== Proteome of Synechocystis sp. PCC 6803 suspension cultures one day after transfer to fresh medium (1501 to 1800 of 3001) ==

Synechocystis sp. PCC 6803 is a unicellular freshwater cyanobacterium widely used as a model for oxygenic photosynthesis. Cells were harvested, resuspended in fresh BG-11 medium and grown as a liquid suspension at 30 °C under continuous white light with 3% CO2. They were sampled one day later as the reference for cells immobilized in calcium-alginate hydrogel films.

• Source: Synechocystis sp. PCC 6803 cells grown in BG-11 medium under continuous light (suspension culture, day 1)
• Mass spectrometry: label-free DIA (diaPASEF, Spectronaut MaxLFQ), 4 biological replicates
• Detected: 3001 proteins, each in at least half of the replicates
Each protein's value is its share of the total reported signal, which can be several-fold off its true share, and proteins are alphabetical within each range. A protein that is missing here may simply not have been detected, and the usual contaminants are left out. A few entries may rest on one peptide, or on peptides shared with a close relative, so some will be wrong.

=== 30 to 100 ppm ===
symbol	accession	name
bicA	Q55415	Bicarbonate transporter BicA
cbaB	P74141	3-chlorobenzoate-3,4-dioxygenase
cbbZp	P73525	Phosphoglycolate phosphatase
cbiF	P72694	Precorrin methylase
ccmO	Q55121	Carboxysome assembly protein CcmO
cdsA	P73548	Phosphatidate cytidylyltransferase
cikA	P74111	Circadian input-output histidine kinase CikA
cimA	P74269	(R)-citramalate synthase
cmpD	Q55463	Bicarbonate transport ATP-binding protein CmpD
coaBC	P73881	Coenzyme A biosynthesis bifunctional protein CoaBC
coaE	Q55515	Dephospho-CoA kinase
crtX	P72650	Zeaxanthin glucosyl transferase
cry	P77967	Cryptochrome DASH
cscK	P73521	Fructokinase
ctpA	Q55669	Carboxyl-terminal-processing protease
cyp120	Q59990	Putative cytochrome P450 120
dacA	Q55483	Diadenylate cyclase
dnaA	P49995	Chromosomal replication initiator protein DnaA
dnaJ2	P73097	Chaperone protein DnaJ 2
era	Q55526	GTPase Era
fabZ	P73848	3-hydroxyacyl-[acyl-carrier-protein] dehydratase FabZ
fni	P74287	Isopentenyl-diphosphate delta-isomerase
folP	P73248	Dihydropteroate synthase
fraH	Q55902	Heterocyst to vegetative cell connection protein
ftsI	P73117	Penicillin-binding protein
ftsW	P74180	Probable peptidoglycan glycosyltransferase FtsW
ggt	P74181	Glutathione hydrolase proenzyme
gloB	P72933	Hydroxyacylglutathione hydrolase
hslO	P73910	33 kDa chaperonin
im30	P74717	Chloroplast membrane-associated 30 kD protein
kdpA	P73866	Potassium-transporting ATPase potassium-binding subunit
lepB1	P72660	Probable signal peptidase I-1
lim	P72949	Lipophilic protein
lipA1	P72980	Lipoyl synthase 1
lipB	P74519	Octanoyltransferase
llaI.2	P72665	LlaI.2 protein
menD	Q55725	2-succinyl-5-enolpyruvyl-6-hydroxy-3-cyclohexene-1-carboxylate synthase
mfd	Q55750	Transcription-repair-coupling factor
mnmA	P73755	tRNA-specific 2-thiouridylase MnmA
mnmE	P73839	tRNA modification GTPase MnmE
mntC	Q79EF9	Mn transporter MntC
moaC/mobA	Q55370	Molybdenum cofactor biosynthesis bifunctional protein
mrnC	P74327	Mini-ribonuclease 3
mtfB	P74013	Mannosyltransferase B
murB	P74529	UDP-N-acetylenolpyruvoylglucosamine reductase
murI	P73737	Glutamate racemase
narB	P73448	Nitrate reductase
ndhL	P27372	NAD(P)H-quinone oxidoreductase subunit L
nhaS5	Q55736	Na(+)/H(+) antiporter NhaS5
nifJ	P52965	Putative pyruvate-flavodoxin oxidoreductase
nplT	P73757	Neopullulanase
nth	P73715	Endonuclease III
pdxA	Q55982	4-hydroxythreonine-4-phosphate dehydrogenase
petC	P74174	Cytochrome b6/f complex iron-sulfur subunit
petJ	P46445	Cytochrome c6
pfkA2	Q55988	ATP-dependent 6-phosphofructokinase 2
pheA	P72808	Prephenate dehydratase
pma1	P37367	Cation-transporting ATPase pma1
ppsA	Q55905	Phosphoenolpyruvate synthase
proB	P73071	Glutamate 5-kinase
pstB2	Q55195	Phosphate import ATP-binding protein PstB 2
pyrC	P74438	Dihydroorotase
queE	P73667	7-carboxy-7-deazaguanine synthase
recJ	P73518	Single-stranded-DNA-specific exonuclease RecJ
recR	P74533	Recombination protein RecR
ribD	Q55158	Riboflavin biosynthesis protein RibD
rlmN	Q55880	Probable dual-specificity RNA methyltransferase RlmN
rnz	Q55132	Ribonuclease Z
rqcH	P73561	Rqc2 homolog RqcH
rsgA	P52640	Small ribosomal subunit biogenesis GTPase RsgA
rsmH	P73460	Ribosomal RNA small subunit methyltransferase H
sasA	Q55630	Adaptive-response sensory kinase SasA
sbpA	Q01903	Sulfate-binding protein
sigC	Q59996	Probable RNA polymerase sigma-C factor
sll0008	Q55677	Sll0008 protein
sll0044	Q55442	Sll0044 protein
sll0072	Q55133	Sll0072 protein
sll0100	P54984	Probable hydrolase sll0100
sll0141	P74462	Sll0141 protein
sll0154	Q55575	Putative gluconeogenesis factor
sll0195	Q55701	ATP-dependent proteinase BsgA
sll0237	P73900	Sll0237 protein
sll0252	P73876	Sll0252 protein
sll0254	P73872	Sll0254 protein
sll0267	P74400	Sll0267 protein
sll0281	Q55916	Sll0281 protein
sll0283	Q55913	Sll0283 protein
sll0295	Q55543	Sll0295 protein
sll0312	Q55652	OppB in a binding protein-dependent transport system
sll0321	Q55639	Sll0321 protein
sll0325	Q55634	Sll0325 protein
sll0385	Q55740	Putative ABC transporter ATP-binding protein sll0385
sll0400	Q55129	Uncharacterized protein sll0400
sll0406	Q55122	Sll0406 protein
sll0410	Q55116	Putative esterase sll0410
sll0412	Q55115	UPF0754 thylakoid membrane protein sll0412
sll0509	Q55478	Ap-4-A phosphorylase II
sll0540	Q55410	Sll0540 protein
sll0545	Q55398	Sll0545 protein
sll0547	Q55396	Sll0547 protein
sll0564	P74743	Sll0564 protein
sll0565	P74742	Sll0565 protein
sll0614	Q79F24	Sll0614 protein
sll0639	P72962	Sll0639 protein
sll0644	P72953	Esterase
sll0662	Q55980	Ferredoxin
sll0736	P74629	Sll0736 protein
sll0749	Q55631	Sll0749 protein
sll0783	Q55950	Sll0783 protein
sll0833	Q55416	OppC in a binding protein-dependent transport system
sll0875	P73555	Uncharacterized membrane protein sll0875
sll0931	P72868	Sll0931 protein
sll0938	P72859	Aspartate transaminase
sll0944	P77971	Uncharacterized protein sll0944
sll0985	P73148	Sll0985 protein
sll0993	P73132	Potassium channel
sll1005	P73023	Regulatory protein for beta-lactamase
sll1017	P72935	Putative ammonium transporter sll1017
sll1025	P72924	Sll1025 protein
sll1039	P72738	Sll1039 protein
sll1060	P72637	UPF0182 protein sll1060
sll1064	P72631	Sll1064 protein
sll1072	P73280	Sll1072 protein
sll1103	P74224	Sll1103 protein
sll1123	P73338	Sll1123 protein
sll1138	P73470	Sll1138 protein
sll1166	P74204	Sll1166 protein
sll1186	P72847	Sll1186 protein
sll1191	P72837	Sll1191 protein
sll1201	P72822	Sll1201 protein
sll1228	P74015	Circadian input-output histidine kinase CikA
sll1229	P74014	histidine kinase
sll1241	P73999	Sll1241 protein
sll1253	P74081	A-adding tRNA nucleotidyltransferase
sll1265	P73551	Sll1265 protein
sll1280	P73529	Sll1280 protein
sll1293	P73174	Sll1293 protein
sll1350	P73524	Sll1350 protein
sll1355	P73513	Sll1355 protein
sll1377	P74165	Beta-monoglucosyldiacylglycerol synthase
sll1424	P73944	Sll1424 protein
sll1461	P73439	Sll1461 protein
sll1469	P73419	Sll1469 protein
sll1477	P74619	Sll1477 protein
sll1507	P72989	Sll1507 protein
sll1531	P74356	Sll1531 protein
sll1568	P73219	Fibrillin
sll1570	P73217	Sll1570 protein
sll1582	P73197	Sll1582 protein
sll1584	P73195	Sll1584 protein
sll1592	P73864	NarL subfamily
sll1608	P73845	Sll1608 protein
sll1613	P73841	Uncharacterized protein sll1613
sll1620	P73730	Sll1620 protein
sll1623	P73725	ABC transporter
sll1647	P73034	Sll1647 protein
sll1698	P73694	Sll1698 protein
sll1737	P73387	Tic20 family protein
sll1848	P74498	1-acyl-sn-glycerol-3-phosphate acyltransferase
sll1870	P74140	ABC transporter
sll1880	P74125	UPF0047 protein sll1880
sll1886	P74118	Sll1886 protein
sll1902	P73835	Sll1902 protein
sll1905	P73828	Circadian input-output histidine kinase CikA
sll1906	P73827	44.5 kD bacteriochlorophyll synthase subunit
sll1938	P73083	Sll1938 protein
sll2003	P73678	Sll2003 protein
sll5075	Q6ZEQ5	Sll5075 protein
sll5081	Q6ZEP9	Sll5081 protein
sll6055	Q6YRU9	Sll6055 protein
sll7028	Q6ZEH0	Sll7028 protein
sll7029	Q6ZEG9	Sll7029 protein
sll8001	Q6ZE91	Sll8001 protein
sll8004	Q6ZE88	Sll8004 protein
slr0023	Q55441	Slr0023 protein
slr0042	Q59991	Slr0042 protein
slr0093	P50027	DnAJ-like protein slr0093
slr0114	Q55889	Slr0114 protein
slr0121	Q55897	Slr0121 protein
slr0144	P74443	Slr0144 protein
slr0145	P74444	Slr0145 protein
slr0184	Q55573	Slr0184 protein
slr0192	Q55764	Slr0192 protein
slr0267	P73885	Ribosome biogenesis GTPase A
slr0304	Q55908	Slr0304 protein
slr0312	Q55919	NarL subfamily
slr0317	Q55924	Slr0317 protein
slr0341	Q55633	Slr0341 protein
slr0361	Q55578	Uncharacterized RNA pseudouridine synthase slr0361
slr0377	Q55591	Slr0377 protein
slr0378	Q55592	7-beta-(4-carbaxybutanamido)cephalosporanic acid acylase
slr0397	P74427	Slr0397 protein
slr0401	P74431	Spermidine/putrescine-binding periplasmic protein
slr0454	P74693	Cation or drug efflux system protein
slr0479	Q55173	Slr0479 protein
slr0545	Q55493	Auxin-induced protein
slr0569	Q55395	Slr0569 protein
slr0594	P74738	Slr0594 protein
slr0634	Q55711	Slr0634 protein
slr0654	P74566	Slr0654 protein
slr0664	P74581	Slr0664 protein
slr0688	P72959	Slr0688 protein
slr0697	Q55959	Slr0697 protein
slr0723	P72668	Slr0723 protein
slr0727	P72671	Slr0727 protein
slr0740	P72684	Slr0740 protein
slr0748	P74631	Slr0748 protein
slr0755	P74640	Slr0755 protein
slr0816	P74049	Slr0816 protein
slr0913	Q55377	Slr0913 protein
slr0992	P74516	Putative tRNA (cytidine(34)-2'-O)-methyltransferase
slr1033	P73143	Slr1033 protein
slr1035	P73146	Slr1035 protein
slr1056	P73021	Slr1056 protein
slr1101	P72745	Universal stress protein Slr1101
slr1122	P72645	Slr1122 protein
slr1149	P73278	ABC transporter
slr1162	P74237	Slr1162 protein
slr1167	P74246	Uncharacterized oxidoreductase slr1167
slr1169	P74248	Slr1169 protein
slr1183	P74712	Slr1183 protein
slr1186	P74715	Slr1186 protein
slr1235	P73482	Slr1235 protein
slr1236	P73483	Slr1236 protein
slr1257	P73797	Slr1257 protein
slr1315	P72589	Slr1315 protein
slr1339	P74075	Slr1339 protein
slr1340	P74076	Slr1340 protein
slr1378	P73158	Slr1378 protein
slr1398	P73190	Slr1398 protein
slr1415	P72729	Slr1415 protein
slr1419	P74523	Uncharacterized SufE-like protein slr1419
slr1428	P74536	Slr1428 protein
slr1429	P74538	Slr1429 protein
slr1431	P74540	Slr1431 protein
slr1437	P73503	Slr1437 protein
slr1444	P73516	Slr1444 protein
slr1467	P74152	Precorrin isomerase
slr1468	P74153	Tymocyte protein cThy28kD
slr1501	P72625	Slr1501 protein
slr1529	P74210	Nitrogen assimilation regulatory protein
slr1566	P74597	Slr1566 protein
slr1568	P74600	Slr1568 protein
slr1573	P74606	Purine nucleoside phosphorylase slr1573
slr1575	P74608	Slr1575 protein
slr1577	P74610	Slr1577 protein
slr1613	P72891	Slr1613 protein
slr1629	P74346	Uncharacterized RNA pseudouridine synthase slr1629
slr1644	P74366	Slr1644 protein
slr1660	P74661	Slr1660 protein
slr1739	P73731	Photosystem II reaction center Psb28 protein
slr1762	P73039	Slr1762 protein
slr1773	P72768	Slr1773 protein
slr1799	P72813	Slr1799 protein
slr1815	P73700	Slr1815 protein
slr1896	P73324	Slr1896 protein
slr1916	P73114	Esterase
slr1971	P74114	Slr1971 protein
slr1977	P74128	Slr1977 protein
slr1978	P74129	Slr1978 protein
slr1998	P73829	Slr1998 protein
slr2011	P73231	Slr2011 protein
slr2015	P73235	Slr2015 protein
slr2017	P73237	Slr2017 protein
slr2053	P73096	Slr2053 protein
slr2059	P73811	Ferredoxin
slr2084	P73909	Slr2084 protein
slr2099	P73927	histidine kinase
slr5058	Q6ZES2	Slr5058 protein
slr5088	Q6ZEP2	Slr5088 protein
slr6014	Q6YRT1	Slr6014 protein
slr6047	Q6YRV7	Slr6047 protein
slr6103	Q6YRQ1	Slr6103 protein
slr6110	Q6YRP4	Slr6110 protein
slr7073	Q6ZEC5	Slr7073 protein
slr8015	Q6ZE77	ParA family plasmid partitioning protein
slr8016	Q6ZE76	Plasmid partitioning protein
slr8023	Q6ZE69	Carboxylic ester hydrolase
smf	P73345	Protein Smf
sphX	Q55200	Protein SphX
ssl0350	P74796	Ssl0350 protein
ssl0564	Q55540	Response regulator like protein
ssl0787	P72571	Ssl0787 protein
ssl0788	P72570	Ssl0788 protein
ssl1707	P74781	Ssl1707 protein
ssl2667	P74558	NifU protein
ssl3549	P74116	Ssl3549 protein
ssl8008	Q6ZE84	Ssl8008 protein
ssr1527	P74768	Molybdopterin synthase sulfur carrier subunit
ssr3532	P73904	Ssr3532 protein
sucD	P74286	Succinyl-CoA synthetase
todF	P73490	2-hydroxy-6-oxohepta-2,4-dienoate hydrolase
trmB	P73161	tRNA (guanine-N(7)-)-methyltransferase
trmD	P72828	tRNA (guanine-N(1)-)-methyltransferase
trmJ	Q55896	tRNA (cytidine/uridine-2'-O-)-methyltransferase TrmJ
trx	P72643	Thioredoxin M
tsaD	P74034	tRNA N6-adenosine threonylcarbamoyltransferase
tyrA	P73906	Prephenate dehydrogenase
ycf46	Q55174	Uncharacterized AAA domain-containing protein ycf46
ydiU	P73436	Protein nucleotidyltransferase YdiU